# Metabolites of human MDA-MB-453 breast cancer cells in forced suspension versus attached culture, 24 h

MDA-MB-453 breast cancer cells, grown with 13C-labelled tryptophan and DMSO vehicle, were cultured for 24 hours either attached to ordinary plastic or in forced suspension on poly-HEMA-coated plates. Suspension culture models the anchorage-independent survival that cells need to disseminate, and in these cells it raises the tryptophan-degrading enzyme TDO2. Intracellular metabolites were measured by reversed-phase LC-MS in positive ion mode.

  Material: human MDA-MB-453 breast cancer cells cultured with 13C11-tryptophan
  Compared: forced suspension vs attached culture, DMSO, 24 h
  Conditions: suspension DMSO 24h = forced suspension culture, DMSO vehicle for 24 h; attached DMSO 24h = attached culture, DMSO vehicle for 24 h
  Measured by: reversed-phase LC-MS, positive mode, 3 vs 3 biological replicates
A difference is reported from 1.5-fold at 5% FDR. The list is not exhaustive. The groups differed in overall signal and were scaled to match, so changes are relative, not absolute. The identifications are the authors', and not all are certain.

Of 79 compounds compared, 4 were higher and none lower in “suspension DMSO 24h” than in “attached DMSO 24h”.

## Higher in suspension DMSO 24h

| metabolite | fold | same direction in |
| --- | --- | --- |
| cAMP | 4.3x | 3/3 |
| Hypoxanthine | 3.3x | 3/3 |
| Nicotinamide | 2.6x | 3/3 |
| IMP | 2.3x | 3/3 |

Suspension raises cyclic AMP and nicotinamide, along with the purine nucleotide IMP and its breakdown product hypoxanthine. Together these point to increased nucleotide turnover in detached cells.